Fatty acids and sphingolipids in EDTA plasma from cognitively normal older adults with autopsy-confirmed normal aging pathology

EDTA plasma was drawn, without fasting, at the last research visit before death from older adults who remained cognitively normal. At autopsy their brains showed no Lewy bodies and only a low likelihood of Alzheimer's disease pathology. A targeted tandem mass spectrometry panel measured the main long-chain fatty acids together with ceramides, hexosylceramides, sphingosine, sphinganine and sphingosine 1-phosphate. These individuals serve as the reference group for comparisons with dementia with Lewy bodies and Alzheimer's disease.

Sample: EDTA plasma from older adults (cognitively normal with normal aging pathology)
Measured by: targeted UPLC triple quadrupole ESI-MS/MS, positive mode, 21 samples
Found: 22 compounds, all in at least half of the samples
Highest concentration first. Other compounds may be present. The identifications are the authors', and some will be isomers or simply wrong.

Rank,Metabolite
1,Palmitic acid
2,Oleic acid
3,Stearic acid
4,Linoleic acid
5,Elaidic acid
6,Myristic acid
7,Palmitoleic acid
8,Linolenic acid
9,Cer 18:1;O2/24:0
10,Sphingosine 1-phosphate
11,Arachidonic acid
12,Cer 18:1;O2/24:1
13,HexCer 18:1;O2/24:1
14,Cer 18:1;O2/16:0
15,HexCer 18:1;O2/18:0
16,Cer 18:1;O2/20:0
17,Cer 18:1;O2/18:0
18,Cer 18:1;O2/14:0
19,Cer 18:1;O2/18:1
20,HexCer 18:1;O2/18:1
21,Sphingosine
22,Sphinganine

Palmitic and oleic acids lead the list, followed by stearic and linoleic acids, as expected for the dominant fatty acids of human plasma. Among the ceramides the very-long-chain Cer 18:1;O2/24:0 exceeds Cer 18:1;O2/24:1 and Cer 18:1;O2/16:0, the usual order in plasma, while the free sphingoid bases are the lowest-ranked species in the panel. Because the blood was drawn without fasting, fatty acid levels may partly reflect recent meals.